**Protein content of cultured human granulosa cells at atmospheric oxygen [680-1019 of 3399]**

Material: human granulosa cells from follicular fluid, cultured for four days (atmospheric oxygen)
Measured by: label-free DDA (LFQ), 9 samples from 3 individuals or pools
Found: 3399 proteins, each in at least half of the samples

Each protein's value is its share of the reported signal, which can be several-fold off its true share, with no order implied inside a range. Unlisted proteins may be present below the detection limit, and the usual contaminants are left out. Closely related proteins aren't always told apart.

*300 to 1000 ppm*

| gene name | accession | protein |
| --- | --- | --- |
| ASAH1 | Q13510 | Acid ceramidase |
| BCKDK | O14874 | Branched-chain alpha-ketoacid dehydrogenase kinase |
| CALD1 | Q05682 | Caldesmon |
| CISD1 | Q9NZ45 | CDGSH iron-sulfur domain-containing protein 1 |
| CTNND1 | O60716 | Catenin delta-1 |
| DPM1 | O60762 | Dolichol-phosphate mannosyltransferase subunit 1 |
| EIF2S2 | P20042 | Eukaryotic translation initiation factor 2 subunit 2 |
| EIF2S3/EIF2S3B | P41091 | Eukaryotic translation initiation factor 2 subunit 3 |
| EIF4H | Q15056 | Eukaryotic translation initiation factor 4H |
| GSR | P00390 | Glutathione reductase, mitochondrial |
| GSTK1 | Q9Y2Q3 | Glutathione S-transferase kappa 1 |
| H2AX/H2AC1 | P16104 | Histone H2AX |
| HMGCL | P35914 | Hydroxymethylglutaryl-CoA lyase, mitochondrial |
| HTRA1 | Q92743 | Serine protease HTRA1 |
| KLHL4 | Q9C0H6 | Kelch-like protein 4 |
| MLEC | Q14165 | Malectin |
| MTPN | P58546 | Myotrophin |
| MYH10 | P35580 | Myosin-10 |
| NIPSNAP1 | Q9BPW8 | Protein NipSnap homolog 1 |
| NPLOC4 | Q8TAT6 | Nuclear protein localization protein 4 homolog |
| PA2G4 | Q9UQ80 | Proliferation-associated protein 2G4 |
| PITRM1 | Q5JRX3 | Presequence protease, mitochondrial |
| PLS3 | P13797 | Plastin-3 |
| PRKDC | P78527 | DNA-dependent protein kinase catalytic subunit |
| PSMC2 | P35998 | 26S proteasome regulatory subunit 7 |
| PTGES3 | Q15185 | Prostaglandin E synthase 3 |
| RHOA | P61586 | Transforming protein RhoA |
| RPL36 | Q9Y3U8 | Large ribosomal subunit protein eL36 |
| RPS21 | P63220 | Small ribosomal subunit protein eS21 |
| SEPTIN9 | Q9UHD8 | Septin-9 |
| SLC25A11 | Q02978 | Mitochondrial 2-oxoglutarate/malate carrier protein |
| TBCA | O75347 | Tubulin-specific chaperone A |
| TMED5 | Q9Y3A6 | Transmembrane emp24 domain-containing protein 5 |
| UCHL3 | P15374 | Ubiquitin carboxyl-terminal hydrolase isozyme L3 |
| ZMPSTE24 | O75844 | CAAX prenyl protease 1 homolog |

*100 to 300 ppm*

| gene | accession | name |
| --- | --- | --- |
| ABCD3 | P28288 | ATP-binding cassette sub-family D member 3 |
| ABHD11 | Q8NFV4 | sn-1-specific diacylglycerol lipase ABHD11 |
| ABRACL | Q9P1F3 | Costars family protein ABRACL |
| ACADM | P11310 | Medium-chain specific acyl-CoA dehydrogenase, mitochondrial |
| ACAT2 | Q9BWD1 | Acetyl-CoA acetyltransferase, cytosolic |
| ACBD3 | Q9H3P7 | Golgi resident protein GCP60 |
| ACE2 | Q9BYF1 | Angiotensin-converting enzyme 2 |
| ACO1 | P21399 | Cytoplasmic aconitate hydratase |
| ACOX1 | Q15067 | Peroxisomal acyl-coenzyme A oxidase 1 |
| ACSL1 | P33121 | Long-chain-fatty-acid--CoA ligase 1 |
| ACSS1 | Q9NUB1 | Acetyl-coenzyme A synthetase 2-like, mitochondrial |
| ACTR1B | P42025 | Beta-centractin |
| ADH5 | P11766 | Alcohol dehydrogenase class-3 |
| AK1 | P00568 | Adenylate kinase isoenzyme 1 |
| AKR1A1 | P14550 | Aldo-keto reductase family 1 member A1 |
| AKR7A2 | O43488 | Aflatoxin B1 aldehyde reductase member 2 |
| ALDH1B1 | P30837 | Aldehyde dehydrogenase X, mitochondrial |
| ALDH7A1 | P49419 | Alpha-aminoadipic semialdehyde dehydrogenase |
| ALDH9A1 | P49189 | 4-trimethylaminobutyraldehyde dehydrogenase |
| ALYREF | Q86V81 | THO complex subunit 4 |
| ANP32A | P39687 | Acidic leucine-rich nuclear phosphoprotein 32 family member A |
| ANP32B | Q92688 | Acidic leucine-rich nuclear phosphoprotein 32 family member B |
| AP2A1 | O95782 | AP-2 complex subunit alpha-1 |
| AP2M1 | Q96CW1 | AP-2 complex subunit mu |
| APEH | P13798 | Acylamino-acid-releasing enzyme |
| APEX1 | P27695 | DNA repair nuclease/redox regulator APEX1 |
| API5 | Q9BZZ5 | Apoptosis inhibitor 5 |
| APOO | Q9BUR5 | MICOS complex subunit MIC26 |
| APPL2 | Q8NEU8 | DCC-interacting protein 13-beta |
| APRT | P07741 | Adenine phosphoribosyltransferase |
| ARCN1 | P48444 | Coatomer subunit delta |
| ARPC5 | O15511 | Actin-related protein 2/3 complex subunit 5 |
| ATAD3A | Q9NVI7 | ATPase family AAA domain-containing protein 3A |
| ATP5MJ | P56378 | ATP synthase F(0) complex subunit j, mitochondrial |
| ATP6V0D1 | P61421 | V-type proton ATPase subunit d 1 |
| ATP6V1A | P38606 | V-type proton ATPase catalytic subunit A |
| ATP6V1E1 | P36543 | V-type proton ATPase subunit E 1 |
| BAG2 | O95816 | BAG family molecular chaperone regulator 2 |
| BCAT1 | P54687 | Branched-chain-amino-acid aminotransferase, cytosolic |
| BTF3L4 | Q96K17 | Transcription factor BTF3 homolog 4 |
| BZW1 | Q7L1Q6 | eIF5-mimic protein 2 |
| CAPNS1 | P04632 | Calpain small subunit 1 |
| CAPZA2 | P47755 | F-actin-capping protein subunit alpha-2 |
| CAT | P04040 | Catalase |
| CBX3 | Q13185 | Chromobox protein homolog 3 |
| CHP1 | Q99653 | Calcineurin B homologous protein 1 |
| CISD2 | Q8N5K1 | CDGSH iron-sulfur domain-containing protein 2 |
| CLPTM1 | O96005 | Putative lipid scramblase CLPTM1 |
| CLTA | P09496 | Clathrin light chain A |
| CMAS | Q8NFW8 | N-acylneuraminate cytidylyltransferase |
| CMC1 | Q7Z7K0 | COX assembly mitochondrial protein homolog |
| CNN3 | Q15417 | Calponin-3 |
| COL1A1 | P02452 | Collagen alpha-1(I) chain |
| COLGALT1 | Q8NBJ5 | Procollagen galactosyltransferase 1 |
| COPB2 | P35606 | Coatomer subunit beta' |
| COPE | O14579 | Coatomer subunit epsilon |
| CORO1C | Q9ULV4 | Coronin-1C |
| COTL1 | Q14019 | Coactosin-like protein |
| COX6A1 | P12074 | Cytochrome c oxidase subunit 6A1, mitochondrial |
| CPNE3 | O75131 | Copine-3 |
| CSNK2A1/CSNK2A3 | P68400 | Casein kinase II subunit alpha |
| CSNK2B | P67870 | Casein kinase II subunit beta |
| CTSC | P53634 | Dipeptidyl peptidase 1 |
| CTSZ | Q9UBR2 | Cathepsin Z |
| CUTA | O60888 | Protein CutA |
| DBN1 | Q16643 | Drebrin |
| DCAF8L2 | P0C7V8 | DDB1- and CUL4-associated factor 8-like protein 2 |
| DDT/DDTL | P30046 | D-dopachrome decarboxylase |
| DDX1 | Q92499 | ATP-dependent RNA helicase DDX1 |
| DDX39B | Q13838 | Spliceosome RNA helicase DDX39B |
| DDX3X | A0A2U3TZJ9 | ATP-dependent RNA helicase DDX3X |
| DDX5 | P17844 | Probable ATP-dependent RNA helicase DDX5 |
| DHX15 | O43143 | ATP-dependent RNA helicase DHX15 |
| DNAJA1 | P31689 | DnaJ homolog subfamily A member 1 |
| DNAJC13 | O75165 | DnaJ homolog subfamily C member 13 |
| DNAJC3 | Q13217 | DnaJ homolog subfamily C member 3 |
| DPP4 | P27487 | Dipeptidyl peptidase 4 |
| DPY30 | Q9C005 | Protein dpy-30 homolog |
| DYNLL1/DYNLL2 | P63167 | Dynein light chain 1, cytoplasmic |
| DYNLT3 | P51808 | Dynein light chain Tctex-type 3 |
| ECI2 | O75521 | Enoyl-CoA delta isomerase 2 |
| EDC4 | Q6P2E9 | Enhancer of mRNA-decapping protein 4 |
| EFHD2 | Q96C19 | EF-hand domain-containing protein D2 |
| EIF2S1 | P05198 | Eukaryotic translation initiation factor 2 subunit 1 |
| EIF3C/EIF3CL | Q99613 | Eukaryotic translation initiation factor 3 subunit C |
| EIF3J | O75822 | Eukaryotic translation initiation factor 3 subunit J |
| EIF4A2 | Q14240 | Eukaryotic initiation factor 4A-II |
| EIF4A3 | P38919 | Eukaryotic initiation factor 4A-III |
| EIF4G1 | E7EX73 | Eukaryotic translation initiation factor 4 gamma 1 |
| ELOC | Q15369 | Elongin-C |
| ENAH | Q8N8S7 | Protein enabled homolog |
| EPRS1 | P07814 | Bifunctional glutamate/proline--tRNA ligase |
| ERAP1 | Q9NZ08 | Endoplasmic reticulum aminopeptidase 1 |
| ERBIN | Q96RT1 | Erbin |
| ERGIC3 | Q9Y282 | Endoplasmic reticulum-Golgi intermediate compartment protein 3 |
| ERLEC1 | Q96DZ1 | Endoplasmic reticulum lectin 1 |
| ERLIN2 | O94905 | Erlin-2 |
| ERP44 | Q9BS26 | Endoplasmic reticulum resident protein 44 |
| FAHD1 | Q6P587 | Oxaloacetate tautomerase FAHD1, mitochondrial |
| FAM98B | Q52LJ0 | Protein FAM98B |
| FARSB | Q9NSD9 | Phenylalanine--tRNA ligase beta subunit |
| FKBP4 | Q02790 | Peptidyl-prolyl cis-trans isomerase FKBP4 |
| FKBP9 | O95302 | Peptidyl-prolyl cis-trans isomerase FKBP9 |
| FLNC | Q14315 | Filamin-C |
| FLOT2 | Q14254 | Flotillin-2 |
| FUBP1 | Q96AE4 | Far upstream element-binding protein 1 |
| FUNDC2 | Q9BWH2 | FUN14 domain-containing protein 2 |
| G3BP1 | Q13283 | Ras GTPase-activating protein-binding protein 1 |
| GARS1 | P41250 | Glycine--tRNA ligase |
| GDI1 | P31150 | Rab GDP dissociation inhibitor alpha |
| GGH | Q92820 | Gamma-glutamyl hydrolase |
| GLB1 | P16278 | Beta-galactosidase |
| GLG1 | Q92896 | Golgi apparatus protein 1 |
| GLOD4 | F6TLX2 |  |
| GLRX3 | O76003 | Glutaredoxin-3 |
| GLS | O94925 | Glutaminase kidney isoform, mitochondrial |
| GM2A | P17900 | Ganglioside GM2 activator |
| GOLGA3 | Q08378 | Golgin subfamily A member 3 |
| GORASP2 | Q9H8Y8 | Golgi reassembly-stacking protein 2 |
| GPC6 | Q9Y625 | Glypican-6 |
| GPX1 | P07203 | Glutathione peroxidase 1 |
| GSPT1 | P15170 | Eukaryotic peptide chain release factor GTP-binding subunit ERF3A |
| GSTA4 | O15217 | Glutathione S-transferase A4 |
| GSTM1 | P09488 | Glutathione S-transferase Mu 1 |
| GSTM3 | P21266 | Glutathione S-transferase Mu 3 |
| GSTO1 | P78417 | Glutathione S-transferase omega-1 |
| H1-0 | P07305 | Histone H1.0 |
| HACD3 | Q9P035 | Very-long-chain (3R)-3-hydroxyacyl-CoA dehydratase 3 |
| HDGF | P51858 | Hepatoma-derived growth factor |
| HDGFL2 | Q7Z4V5 | Hepatoma-derived growth factor-related protein 2 |
| HEBP1 | Q9NRV9 | Heme-binding protein 1 |
| HIBADH | P31937 | 3-hydroxyisobutyrate dehydrogenase, mitochondrial |
| HINT1 | P49773 | Adenosine 5'-monophosphoramidase HINT1 |
| HK2 | P52789 | Hexokinase-2 |
| HMGCS1 | Q01581 | Hydroxymethylglutaryl-CoA synthase, cytoplasmic |
| HMOX2 | P30519 | Heme oxygenase 2 |
| HNRNPUL2 | Q1KMD3 | Heterogeneous nuclear ribonucleoprotein U-like protein 2 |
| HSPH1 | Q92598 | Heat shock protein 105 kDa |
| IARS1 | P41252 | Isoleucine--tRNA ligase, cytoplasmic |
| IARS2 | Q9NSE4 | Isoleucine--tRNA ligase, mitochondrial |
| IGSF8 | Q969P0 | Immunoglobulin superfamily member 8 |
| IMPDH2 | P12268 | Inosine-5'-monophosphate dehydrogenase 2 |
| ISOC1 | Q96CN7 | Isochorismatase domain-containing protein 1 |
| ITGA2 | P17301 | Integrin alpha-2 |
| ITPR1 | Q14643 | Inositol 1,4,5-trisphosphate-gated calcium channel ITPR1 |
| KARS1 | Q15046 | Lysine--tRNA ligase |
| KGD4 | P82909 | Alpha-ketoglutarate dehydrogenase component 4 |
| KHSRP | Q92945 | Far upstream element-binding protein 2 |
| LARS1 | Q9P2J5 | Leucine--tRNA ligase, cytoplasmic |
| LASP1 | Q14847 | LIM and SH3 domain protein 1 |
| LDLR | P01130 | Low-density lipoprotein receptor |
| LETM1 | O95202 | Mitochondrial proton/calcium exchanger protein |
| LIMA1 | Q9UHB6 | LIM domain and actin-binding protein 1 |
| LMAN2 | Q12907 | Vesicular integral-membrane protein VIP36 |
| LMNB2 | Q03252 | Lamin-B2 |
| LRPAP1 | P30533 | Alpha-2-macroglobulin receptor-associated protein |
| MACROH2A2 | Q9P0M6 | Core histone macro-H2A.2 |
| MAN2B1 | O00754 | Lysosomal alpha-mannosidase |
| MARS1 | P56192 | Methionine--tRNA ligase, cytoplasmic |
| MAT2A | P31153 | S-adenosylmethionine synthase isoform type-2 |
| MBOAT7 | Q96N66 | Membrane-bound acylglycerophosphatidylinositol O-acyltransferase MBOAT7 |
| MCAM | P43121 | Cell surface glycoprotein MUC18 |
| MRPL9 | Q9BYD2 | Large ribosomal subunit protein bL9m |
| MTCH2 | Q9Y6C9 | Mitochondrial carrier homolog 2 |
| MYBBP1A | Q9BQG0 | Myb-binding protein 1A |
| NAPA | P54920 | Alpha-soluble NSF attachment protein |
| NDRG2 | Q9UN36 | Protein NDRG2 |
| NDUFA10 | O95299 | NADH dehydrogenase [ubiquinone] 1 alpha subcomplex subunit 10, mitochondrial |
| NDUFA13 | Q9P0J0 | NADH dehydrogenase [ubiquinone] 1 alpha subcomplex subunit 13 |
| NDUFA4 | O00483 | Cytochrome c oxidase subunit NDUFA4 |
| NDUFA9 | Q16795 | NADH dehydrogenase [ubiquinone] 1 alpha subcomplex subunit 9, mitochondrial |
| NDUFAB1 | O14561 | Acyl carrier protein, mitochondrial |
| NDUFAF2 | Q8N183 | NADH dehydrogenase [ubiquinone] 1 alpha subcomplex assembly factor 2 |
| NDUFB10 | O96000 | NADH dehydrogenase [ubiquinone] 1 beta subcomplex subunit 10 |
| NDUFB9 | Q9Y6M9 | NADH dehydrogenase [ubiquinone] 1 beta subcomplex subunit 9 |
| NDUFS2 | O75306 | NADH dehydrogenase [ubiquinone] iron-sulfur protein 2, mitochondrial |
| NDUFS4 | O43181 | NADH dehydrogenase [ubiquinone] iron-sulfur protein 4, mitochondrial |
| NDUFS8 | O00217 | NADH dehydrogenase [ubiquinone] iron-sulfur protein 8, mitochondrial |
| NDUFV1 | P49821 | NADH dehydrogenase [ubiquinone] flavoprotein 1, mitochondrial |
| NDUFV2 | P19404 | NADH dehydrogenase [ubiquinone] flavoprotein 2, mitochondrial |
| NOP56 | O00567 | Nucleolar protein 56 |
| NSF | P46459 | Vesicle-fusing ATPase |
| NUCB1 | Q02818 | Nucleobindin-1 |
| NUCB2 | P80303 | Nucleobindin-2 |
| NUDC | Q9Y266 | Nuclear migration protein nudC |
| OGDH | Q02218 | 2-oxoglutarate dehydrogenase complex component E1 |
| OSTC | Q9NRP0 | Oligosaccharyltransferase complex subunit OSTC |
| PACSIN2 | Q9UNF0 | Protein kinase C and casein kinase substrate in neurons protein 2 |
| PAFAH1B2 | P68402 | Platelet-activating factor acetylhydrolase IB subunit alpha2 |
| PAICS | P22234 | Bifunctional phosphoribosylaminoimidazole carboxylase/phosphoribosylaminoimidazole succinocarboxamide synthetase |
| PANX1 | Q96RD7 | Pannexin-1 |
| PAPSS2 | O95340 | Bifunctional 3'-phosphoadenosine 5'-phosphosulfate synthase 2 |
| PCMT1 | P22061 | Protein-L-isoaspartate(D-aspartate) O-methyltransferase |
| PCYOX1 | Q9UHG3 | Prenylcysteine oxidase 1 |
| PDCD6IP | Q8WUM4 | Programmed cell death 6-interacting protein |
| PDXK | O00764 | Pyridoxal kinase |
| PEX14 | O75381 | Peroxisomal membrane protein PEX14 |
| PFKL | P17858 | ATP-dependent 6-phosphofructokinase, liver type |
| PGLS | O95336 | 6-phosphogluconolactonase |
| PLBD2 | Q8NHP8 | Putative phospholipase B-like 2 |
| PLOD3 | O60568 | Multifunctional procollagen lysine hydroxylase and glycosyltransferase LH3 |
| PMPCB | O75439 | Mitochondrial-processing peptidase subunit beta |
| PNP | P00491 | Purine nucleoside phosphorylase |
| POLDIP2 | Q9Y2S7 | Polymerase delta-interacting protein 2 |
| PON2 | Q15165 | Serum paraoxonase/arylesterase 2 |
| PPIC | P45877 | Peptidyl-prolyl cis-trans isomerase C |
| PPP1CA | P62136 | Serine/threonine-protein phosphatase PP1-alpha catalytic subunit |
| PPP1R7 | Q15435 | Protein phosphatase 1 regulatory subunit 7 |
| PPP2CB | P62714 | Serine/threonine-protein phosphatase 2A catalytic subunit beta isoform |
| PPT1 | P50897 | Palmitoyl-protein thioesterase 1 |
| PRAF2 | O60831 | PRA1 family protein 2 |
| PRKAR2A | P13861 | cAMP-dependent protein kinase type II-alpha regulatory subunit |
| PRKAR2B | P31323 | cAMP-dependent protein kinase type II-beta regulatory subunit |
| PRPS2 | P11908 | Ribose-phosphate pyrophosphokinase 2 |
| PSMA1 | P25786 | Proteasome subunit alpha type-1 |
| PSMA2 | P25787 | Proteasome subunit alpha type-2 |
| PSMA3 | P25788 | Proteasome subunit alpha type-3 |
| PSMB2 | P49721 | Proteasome subunit beta type-2 |
| PSMB4 | P28070 | Proteasome subunit beta type-4 |
| PSMB6 | P28072 | Proteasome subunit beta type-6 |
| PSMC5 | P62195 | 26S proteasome regulatory subunit 8 |
| PSMD1 | Q99460 | 26S proteasome non-ATPase regulatory subunit 1 |
| PSMD12 | O00232 | 26S proteasome non-ATPase regulatory subunit 12 |
| PSMD13 | Q9UNM6 | 26S proteasome non-ATPase regulatory subunit 13 |
| PSMD4 | P55036 | 26S proteasome non-ATPase regulatory subunit 4 |
| PSMD6 | Q15008 | 26S proteasome non-ATPase regulatory subunit 6 |
| PSMD7 | P51665 | 26S proteasome non-ATPase regulatory subunit 7 |
| PSME2 | Q9UL46 | Proteasome activator complex subunit 2 |
| PSPC1 | Q8WXF1 | Paraspeckle component 1 |
| PTGFRN | Q9P2B2 | Prostaglandin F2 receptor negative regulator |
| PYGB | P11216 | Glycogen phosphorylase, brain form |
| RAB18 | Q9NP72 | Ras-related protein Rab-18 |
| RAB1B | Q9H0U4 | Ras-related protein Rab-1B |
| RAB31 | Q13636 | Ras-related protein Rab-31 |
| RAD23B | P54727 | UV excision repair protein RAD23 homolog B |
| RALA | P11233 | Ras-related protein Ral-A |
| RALB | P11234 | Ras-related protein Ral-B |
| RDH11 | Q8TC12 | Retinol dehydrogenase 11 |
| REEP5 | Q00765 | Receptor expression-enhancing protein 5 |
| RHOG | P84095 | Rho-related GTP-binding protein RhoG |
| RPL30 | P62888 | Large ribosomal subunit protein eL30 |
| RPL35 | P42766 | Large ribosomal subunit protein uL29 |
| RPL36AL | Q969Q0 | Ribosomal protein eL42-like |
| RPL9 | P32969 | Large ribosomal subunit protein uL6 |
| RPS24 | P62847 | Small ribosomal subunit protein eS24 |
| RPS29 | P62273 | Small ribosomal subunit protein uS14 |
| RTCB | Q9Y3I0 | RNA-splicing ligase RtcB homolog |
| RTN3 | O95197 | Reticulon-3 |
| RTRAF | Q9Y224 | RNA transcription, translation and transport factor protein |
| RUVBL1 | Q9Y265 | RuvB-like 1 |
| SAMM50 | Q9Y512 | Sorting and assembly machinery component 50 homolog |
| SARS1 | P49591 | Serine--tRNA ligase, cytoplasmic |
| SCAMP3 | O14828 | Secretory carrier-associated membrane protein 3 |
| SCCPDH | Q8NBX0 | Saccharopine dehydrogenase-like oxidoreductase |
| SCO1 | O75880 | Protein SCO1 homolog, mitochondrial |
| SDHA | P31040 | Succinate dehydrogenase [ubiquinone] flavoprotein subunit, mitochondrial |
| SIPA1 | Q96FS4 | Signal-induced proliferation-associated protein 1 |
| SKP1 | P63208 | S-phase kinase-associated protein 1 |
| SLC25A4 | P12235 | ADP/ATP translocase 1 |
| SLC25A5 | P05141 | ADP/ATP translocase 2 |
| SLC39A14 | Q15043 | Metal cation symporter ZIP14 |
| SLC47A1 | Q96FL8 | Multidrug and toxin extrusion protein 1 |
| SNRPD1 | P62314 | Small nuclear ribonucleoprotein Sm D1 |
| SNRPD3 | P62318 | Small nuclear ribonucleoprotein Sm D3 |
| SNRPG/SNRPGP15 | P62308 | Small nuclear ribonucleoprotein G |
| SNU13 | P55769 | NHP2-like protein 1 |
| SPCS2 | Q15005 | Signal peptidase complex subunit 2 |
| SPCS3 | P61009 | Signal peptidase complex subunit 3 |
| SPTLC1 | O15269 | Serine palmitoyltransferase 1 |
| SRP9 | P49458 | Signal recognition particle 9 kDa protein |
| SRSF1 | Q07955 | Serine/arginine-rich splicing factor 1 |
| SRSF9 | Q13242 | Serine/arginine-rich splicing factor 9 |
| SSB | P05455 | Lupus La protein |
| SSR3 | Q9UNL2 | Translocon-associated protein subunit gamma |
| STT3B | Q8TCJ2 | Dolichyl-diphosphooligosaccharide--protein glycosyltransferase subunit STT3B |
| SUCLA2 | Q9P2R7 | Succinate--CoA ligase [ADP-forming] subunit beta, mitochondrial |
| SYNE1 | Q8NF91 | Nesprin-1 |
| TARS1 | P26639 | Threonine--tRNA ligase 1, cytoplasmic |
| TFG | Q92734 | Protein TFG |
| TIMM13 | Q9Y5L4 | Mitochondrial import inner membrane translocase subunit Tim13 |
| TIMM50 | Q3ZCQ8 | Mitochondrial import inner membrane translocase subunit TIM50 |
| TIMP1 | P01033 | Metalloproteinase inhibitor 1 |
| TM9SF1 | O15321 | Transmembrane 9 superfamily member 1 |
| TM9SF3 | Q9HD45 | Transmembrane 9 superfamily member 3 |
| TMEM97 | Q5BJF2 | Sigma intracellular receptor 2 |
| TOM1 | O60784 | Target of Myb1 membrane trafficking protein |
| TOP1 | P11387 | DNA topoisomerase 1 |
| TPD52L2 | O43399 | Tumor protein D54 |
| TPP1 | O14773 | Tripeptidyl-peptidase 1 |
| TPR | P12270 | Nucleoprotein TPR |
| TRIM28 | Q13263 | Transcription intermediary factor 1-beta |
| TST | Q16762 | Thiosulfate sulfurtransferase |
| TUBB6 | Q9BUF5 | Tubulin beta-6 chain |
| TXNDC12 | O95881 | Thioredoxin domain-containing protein 12 |
| UBE2I | P63279 | SUMO-conjugating enzyme UBC9 |
| UGDH | O60701 | UDP-glucose 6-dehydrogenase |
| UQCRH/UQCRHL | P07919 | Cytochrome b-c1 complex subunit 6, mitochondrial |
| USO1 | O60763 | General vesicular transport factor p115 |
| USP5 | P45974 | Ubiquitin carboxyl-terminal hydrolase 5 |
| VAPB | O95292 | Vesicle-associated membrane protein-associated protein B/C |
| VARS1 | P26640 | Valine--tRNA ligase |
| VPS35 | Q96QK1 | Vacuolar protein sorting-associated protein 35 |
| XPNPEP1 | Q9NQW7 | Xaa-Pro aminopeptidase 1 |
| YARS1 | P54577 | Tyrosine--tRNA ligase, cytoplasmic |
| YBX3 | P16989 | Y-box-binding protein 3 |